Proteins in the extracellular vesicle-enriched size-exclusion fraction of dog cerebrospinal fluid (1 to 213 of 1281)

Pooled dog CSF (6 ml) was concentrated on a 100 kDa filter and run through a size-exclusion column, and the third 500 µl fraction was collected. This fraction carries the particle peak, with vesicles of roughly 70–100 nm. Size-exclusion separates by particle size, so lipoproteins and large protein complexes of similar size elute alongside vesicles.

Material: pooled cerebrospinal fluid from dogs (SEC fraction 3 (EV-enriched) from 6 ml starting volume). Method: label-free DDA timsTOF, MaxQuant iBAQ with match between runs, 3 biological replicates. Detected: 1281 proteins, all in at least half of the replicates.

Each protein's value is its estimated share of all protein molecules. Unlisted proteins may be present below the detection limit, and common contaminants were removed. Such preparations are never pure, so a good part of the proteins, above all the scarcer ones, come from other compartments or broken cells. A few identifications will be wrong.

Apolipoprotein A-I (APOA1) [P02648]: 8.8%; Apolipoprotein E (APOE) [P18649]: 8.2%; Clusterin (CLU) [P25473]: 6.5%; Albumin (ALB) [P49822]: 4.8%; Angiotensin 1-10 (AGT) [F1PAL5]: 4.6%; Transthyretin (TTR) [E2R5U8]: 3.9%; Prostaglandin-H2 D-isomerase (PTGDS) [Q9XS65]: 3.4%; C3-beta-c (C3) [F1PGM1]: 2.2%; Procollagen C-endopeptidase enhancer (PCOLCE) [E2RC23]: 1.8%; Beta-1 metal-binding globulin (TF) [J9P430]: 1.4%; Thy-1 antigen (THY1) [J9P7X2]: 1.4%; Actin-depolymerizing factor (GSN) [F6Y3P9]: 1.3%; Apolipoprotein D (APOD) [E2RNL8]: 1.3%; Collagen alpha-1(I) chain (COL1A1) [Q9XSJ7]: 1.2%; Phospholipid transfer protein (PLTP) [J9P6T3]: 0.99%; C4a anaphylatoxin (LOC481722) [J9PAD1]: 0.98%; Uncharacterized protein (H9GWR8): 0.93%; Vitronectin (VTN) [F1PUM6]: 0.89%; Galectin-3-binding protein (CANT1) [A0A5F4CWL0]: 0.88%; Collagen alpha-2(I) chain (COL1A2) [O46392]: 0.87%; Fibulin-1 (FBLN1) [A0A5F4C477]: 0.86%; Fibrinogen gamma chain (FGG) [F1P8G0]: 0.83%; Milk fat globule EGF and factor V/VIII domain containing (MFGE8) [A0A5F4C7N8]: 0.71%; Fibrinogen beta chain (FGB) [F1PGS2]: 0.7%; Fibronectin (FN1) [A0A5F4BW32]: 0.67%; Fibrinogen alpha chain (FGA) [F1PBL4]: 0.63%.
Histone H2B (H1-2) [A0A5F4BU46]: 0.63%; Fibulin 2 (FBLN2) [J9P2K0]: 0.6%; Haptoglobin (HP) [P19006]: 0.59%; Fetuin B (FETUB) [A0A5F4CEP4]: 0.59%; C-type lectin domain family 3 member B (CLEC3B) [E2RPB8]: 0.59%; EGF containing fibulin extracellular matrix protein 1 (EFEMP1) [E2R612]: 0.47%; Sodium/potassium-transporting ATPase subunit alpha-1 (ATP1A1) [P50997]: 0.47%; Serpin family A member 1 (SERPINA1) [F1PCE5]: 0.44%; Immunoglobulin heavy constant mu (IGHM) [E2RE31]: 0.41%; SERPIN domain-containing protein (SERPINA3) [F1PH87]: 0.41%; Ig-like domain-containing protein (A0A5F4CSF0): 0.41%; Cystatin domain-containing protein (LOC607874) [J9NS29]: 0.4%; MAC-inhibitory protein (CD59) [J9P4N4]: 0.4%; Serpin family G member 1 (SERPING1) [F1PYX9]: 0.39%; Fibulin-5 (FBLN5) [A0A5F4C884]: 0.38%; Serpin family D member 1 (SERPIND1) [E2RLN1]: 0.37%; Ubiquitin-ribosomal protein eL40 fusion protein (UBA52) [P63050]: 0.37%; Beta-2-microglobulin (B2M) [E2RN10]: 0.37%; Apolipoprotein A-IV (APOA4) [E2RE76]: 0.36%; Uncharacterized protein (CFH) [E2RK21]: 0.34%; Sodium/potassium-transporting ATPase subunit beta (ATP1B1) [J9P7J0]: 0.34%; Inter-alpha-trypsin inhibitor heavy chain 1 (ITIH1) [F1Q418]: 0.34%; Vitamin K-dependent protein S (PROS1) [F1PSS8]: 0.32%; Actin, cytoplasmic 1 (ACTB) [O18840]: 0.31%; Kallikrein-related peptidase 6 (KLK6) [E2FGH6]: 0.3%; Brevican (BCAN) [H6VX53]: 0.3%.
Uncharacterized protein (E2RCC8): 0.29%; L-lactate dehydrogenase (LDHB) [E2R761]: 0.29%; Apolipoprotein C-I (APOC1) [P56595]: 0.28%; Uncharacterized protein (FABP5) [J9NWA8]: 0.28%; Complement C7 (C7) [A0A5F4CCV6]: 0.28%; Alpha-2-HS-glycoprotein (AHSG) [E2QUV3]: 0.27%; ATPase H(+)-transporting lysosomal accessory protein 2 (ATP6AP2) [A0A5F4CCU0]: 0.27%; Amyloid beta precursor protein binding family B member 1 (APBB1) [F1PZR4]: 0.27%; H1.4 linker histone, cluster member (H1-4) [J9P9U7]: 0.27%, found in 2 of 3; Complement C1q C chain (C1QC) [A0A3B0ITT8]: 0.27%; Versican (VCAN) [A0A5F4CY07]: 0.27%; Lumican (LUM) [E2R416]: 0.26%; Galectin (LGALS1) [A0A5F4BNM9]: 0.26%; Glyceraldehyde-3-phosphate dehydrogenase (GAPDH) [Q0QET4]: 0.25%; Prothrombin (F2) [E2RRM2]: 0.25%; Lipopolysaccharide-binding protein (LBP) [E2QW61]: 0.24%; Proprotein convertase subtilisin/kexin type 1 inhibitor (PCSK1N) [E2RIQ3]: 0.24%; Ig-like domain-containing protein (A0A5F4CPZ6): 0.24%; Kininogen 1 (KNG1) [E2R886]: 0.24%; Collagen type III alpha 1 chain (COL3A1) [F1PG69]: 0.24%; Gc-globulin (GC) [F1P841]: 0.24%; Major prion protein (PRNP) [L0ESW1]: 0.23%; Calcyphosin (CAPS) [P10463]: 0.23%; Tetraspanin (CD81) [F1PB66]: 0.23%; C3/C5 convertase (C2) [A0A5F4CR45]: 0.23%; Complement subcomponent C1r (C1R) [F1PNG7]: 0.21%.
Thymosin beta (TMSB4X) [A0A5F4CXK4]: 0.21%; GLOBIN domain-containing protein (LOC100855558) [J9JHF7]: 0.21%; Plasma retinol-binding protein (RBP4) [A0A5F4CED7]: 0.2%; Biglycan (BGN) [O02678]: 0.2%; Glycoprotein M6A (GPM6A) [F1P897]: 0.2%; Beta-2-glycoprotein 1 (APOH) [P33703]: 0.2%; Serpin family F member 2 (SERPINF2) [E2R4V3]: 0.2%; Inter-alpha-trypsin inhibitor heavy chain 2 (ITIH2) [F1PG39]: 0.19%; Alpha-1-B glycoprotein (A1BG) [A0A5F4CTD0]: 0.19%; Malate dehydrogenase (MDH1) [E2QV08]: 0.18%; Complement component 4 binding protein alpha (C4BPA) [F1PGM9]: 0.18%; Tubulin beta chain (TUBB4B) [L7N0I7]: 0.18%; Tyrosine 3-monooxygenase/tryptophan 5-monooxygenase activation protein eta (YWHAH) [J9P6N4]: 0.18%; Complement C1s (C1S) [F1P6E1]: 0.18%; Tubulin alpha chain (TUBA1B) [A0A5F4CS96]: 0.17%; Creatine kinase B-type (CKB) [P05124]: 0.17%; Neural cell adhesion molecule 1 (NCAM1) [A0A5F4C8R3]: 0.17%; Annexin (ANXA5) [A0A0F7RNT6]: 0.17%; Pantetheinase (VNN1) [Q9TSX8]: 0.16%; Mimecan (OGN) [E2RNR0]: 0.16%; EGF containing fibulin extracellular matrix protein 2 (EFEMP2) [E2RNX7]: 0.16%; GM2 ganglioside activator (GM2A) [F1P8U3]: 0.16%; Complement factor properdin (CFP) [E2RH18]: 0.15%; Collagen type VI alpha 3 chain (COL6A3) [Q4KKT6]: 0.15%; Collagen type IV alpha 1 chain (COL4A1) [Q28271]: 0.15%; Pyruvate kinase (PARP6) [A0A5F4CM27]: 0.15%.
Annexin A2 (ANXA2) [Q6TEQ7]: 0.14%; Uncharacterized protein (LOC611458) [F6UME0]: 0.14%; Apolipoprotein C-III (APOC3) [P12279]: 0.14%; Guanine nucleotide-binding protein G(i) subunit alpha-2 (GNAI2) [P38400]: 0.14%; Collagen type VI alpha 1 chain (COL6A1) [J9P889]: 0.13%; Ig-like domain-containing protein (A0A5F4CWK7): 0.13%; Serpin family F member 1 (SERPINF1) [A0A5F4CK29]: 0.12%; Heat shock protein family A (Hsp70) member 8 (HSPA8) [E2R0T6]: 0.12%; Antithrombin-III (SERPINC1) [E2RES2]: 0.11%; Calcium-transporting ATPase (ATP2B3) [A0A5F4C271]: 0.11%; Monocyte differentiation antigen CD14 (607076) [A0A1S7J0A8]: 0.11%; Cysteine-rich and transmembrane domain-containing protein 1 (CYSTM1) [E2R299]: 0.11%; Pentraxin 3 (PTX3) [E2QZN8]: 0.11%; Folate_rec domain-containing protein (FOLR1) [A0A5F4CJI0]: 0.11%; Ig-like domain-containing protein (L7N0F2): 0.11%; Secretogranin III (SCG3) [E2R3B0]: 0.1%; Secreted phosphoprotein 1 (SPP1) [Q3HTT3]: 0.1%; Hemoglobin subunit beta (HBB) [P60524]: 0.1%; 2-phospho-D-glycerate hydro-lyase (LOC476315) [A0A5F4C4W3]: 0.1%; Plasminogen (PLG) [F1Q421]: 0.1%; Potassium inwardly rectifying channel subfamily J member 13 (KCNJ13) [E2R7P4]: 0.099%; Uncharacterized protein (A0A5F4BSL9): 0.098%; Glutathione S-transferase (GSTM3) [E2R5B9]: 0.095%; Secreted phosphoprotein 2 (SPP2) [F1PD34]: 0.095%; Peroxiredoxin-1 (PRDX1) [A0A5F4CHG4]: 0.094%; Guanine nucleotide-binding protein G(I)/G(S)/G(T) subunit beta-1 (GNB1) [P62872]: 0.094%.
Peptidyl-prolyl cis-trans isomerase (Q9MZD3): 0.094%; Olfactomedin like 3 (OLFML3) [F1PQV4]: 0.093%; Thioredoxin (J9NWJ5): 0.092%; Ig-like domain-containing protein (A0A5F4DAX5): 0.092%; Laminin subunit gamma 1 (LAMC1) [F1PHK9]: 0.092%; Apoptosis inhibitor of macrophage (CD5L) [W8VYQ1]: 0.092%; Contactin 1 (CNTN1) [A0A5F4BV75]: 0.09%; 14-3-3 protein theta (YWHAQ) [A0A5F4CT62]: 0.089%; Superoxide dismutase [Cu-Zn] (SOD1) [Q8WNN6]: 0.088%; Ezrin (EZR) [E2RSI6]: 0.088%; Acyl-CoA-binding protein (DBI) [Q9TQX6]: 0.087%; Triosephosphate isomerase (TPI1) [P54714]: 0.087%; SPARC-like protein 1 (SPARCL1) [E2RPF3]: 0.086%; von Willebrand factor (VWF) [Q28295]: 0.085%; Prosaposin (PSAP) [E2RLF1]: 0.083%; Matrix Gla protein (MGP) [E2REP3]: 0.08%; Apolipoprotein A-II (APOA2) [E2RAK7]: 0.08%; Limbic system associated membrane protein (LSAMP) [A0A5F4DKP9]: 0.078%; Dickkopf 3 homolog (Dkk-3) [W0RY37]: 0.078%; Colipase (CLPS) [P19090]: 0.078%; Adiponectin A (C1QB) [J9P1G2]: 0.078%; Guanine nucleotide-binding protein subunit gamma (GNG12) [J9P702]: 0.078%; Neural EGFL like 2 (NELL2) [A0A5F4BT31]: 0.077%; 14_3_3 domain-containing protein (YWHAE) [J9P9V0]: 0.076%; Heat shock protein 90 alpha family class A member 1 (HSP90AA1) [F1PGY1]: 0.076%; Agrin (AGRN) [F1Q2Z6]: 0.076%.
2-phospho-D-glycerate hydro-lyase (ENO2) [A0A5F4CBV7]: 0.075%; Tenascin N (TNN) [F1P6E3]: 0.074%; Complement C9 (C9) [E2RFV9]: 0.073%; Inter-alpha-trypsin inhibitor heavy chain 4 (ITIH4) [H9GWY3]: 0.071%; Paraoxonase (PON3) [E2RPW3]: 0.07%; C3/C5 convertase (CFB) [E2RS75]: 0.069%; Peroxiredoxin-6 (PRDX6) [F1PC59]: 0.068%; Phosphatidylethanolamine-binding protein 1 (PEBP1) [Q3YIX4]: 0.067%; Joining chain of multimeric IgA and IgM (JCHAIN) [A0A5F4D9G5]: 0.066%; Carbonic anhydrase (CA2) [F1PDY8]: 0.066%; Calcitonin receptor-stimulating peptide 3 (Crsp-3) [B3XXE8]: 0.065%; Annexin (ANXA11) [A0A5F4DHG6]: 0.064%; Ig-like domain-containing protein (A0A5F4CBH6): 0.063%; Alpha-1-acid glycoprotein (LOC100685620) [F6Y713]: 0.062%; Uncharacterized protein (RAP1B) [A0A5F4C5K5]: 0.062%; Uncharacterized protein (MARCKS) [A0A5F4DDG2]: 0.062%; Cofilin, non-muscle isoform (CFL1) [F1PQN5]: 0.062%; GST class-pi (GSTP1) [F1Q0J0]: 0.062%; Ras-related protein Rab-1A (RAB1A) [P62822]: 0.06%; Glutathione peroxidase (GPX3) [J9P028]: 0.06%; Decorin (DCN) [Q29393]: 0.06%; Lymphocyte antigen 6 family member H (LY6H) [J9PAL0]: 0.06%; Uncharacterized protein (ARF3) [A0A5F4CUV9]: 0.059%; Insulin-like growth factor II (IGF2) [E0W6Z5]: 0.059%; Superoxide dismutase (SOD3) [F1PAS8]: 0.058%; Chloride intracellular channel protein (CLIC6) [F1P740]: 0.057%.
Basigin (BSG) [A0A5F4CR91]: 0.056%; Choline-specific glycerophosphodiester phosphodiesterase (ENPP6) [F1PZF9]: 0.055%; ADP ribosylation factor like GTPase 3 (ARL3) [E2RAG8]: 0.055%; ATPase H+ transporting accessory protein 1 (ATP6AP1) [A0A5F4CCB2]: 0.053%; 14_3_3 domain-containing protein (YWHAZ) [F1PBL1]: 0.053%; Annexin (ANXA6) [A0A5F4DAM8]: 0.053%; Complement C5 (C5) [F1P7J4]: 0.053%; Phosphoglycerate mutase (PI4K2A) [E2RT65]: 0.053%; SCY domain-containing protein (CCL23) [J9PBF2]: 0.052%; Uncharacterized protein (LOC475497) [H9GW57]: 0.052%; Phosphoglycerate kinase (PGK1) [E2RRC9]: 0.051%; Calmodulin 1 (CALM1) [E2REK6]: 0.051%; Inositol-3-phosphate synthase 1 (ELL) [E2RJW5]: 0.051%; Chromogranin A (C5NM83): 0.051%; G protein subunit beta 2 (GNB2) [E2RD95]: 0.051%; Transforming growth factor-beta-induced protein ig-h3 (TGFBI) [F1PW10]: 0.051%; Neurotrimin (NTM) [J9P1Z4]: 0.051%; Sodium/potassium-transporting ATPase subunit beta (ATP1B3) [F1Q0S2]: 0.05%; Leucine rich alpha-2-glycoprotein 1 (LRG1) [E2R833]: 0.05%; Annexin (ANXA1) [F1P6B7]: 0.05%; Dipeptidyl peptidase 4 (DPP4) [F1PP08]: 0.05%; Amyloid beta precursor like protein 1 (APLP1) [F1PKW5]: 0.049%; Neuronal growth regulator 1 (NEGR1) [A0A5F4CY42]: 0.048%; Nidogen 1 (NID1) [A0A5F4CR47]: 0.048%; Complement factor I (CFI) [E2R7A3]: 0.048%; Transforming protein RhoA (RHOA) [P24406]: 0.048%.
T-box transcription factor 20 (TBX20) [J9JHY2]: 0.047%; Adipsin (ARHGAP45) [J9P5F0]: 0.047%; Heparan sulfate proteoglycan 2 (HSPG2) [J9NRJ0]: 0.047%; Sodium/potassium-transporting ATPase subunit alpha (ATP1A4) [A0A5F4CY37]: 0.047%; Profilin (PFN1) [F1Q3Y0]: 0.047%.

Apolipoproteins A-I and E, clusterin and albumin still dominate, showing that lipoproteins and abundant fluid proteins co-elute with vesicles. Membrane and vesicle-associated proteins such as THY1, MFGE8, CD59, sodium/potassium-ATPase subunits and actin are nonetheless among the more abundant rows. Collagen I and fibrinogen chains are also prominent.